Title: SHexCer 18:1

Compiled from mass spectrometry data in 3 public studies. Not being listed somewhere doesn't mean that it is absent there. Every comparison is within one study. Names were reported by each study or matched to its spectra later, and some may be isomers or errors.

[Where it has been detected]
epididymal adipose tissue (Mus musculus)  1 study
cerebral cortex (Mus musculus)  1 study
skeletal muscle (Mus musculus)  1 study
entorhinal cortex (Mus musculus)  1 study
primary visual cortex (Mus musculus)  1 study

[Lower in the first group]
aged (112 weeks) vs young (8 weeks), in cerebral cortex of male C57BL/6J mice: 2.3x (n=5)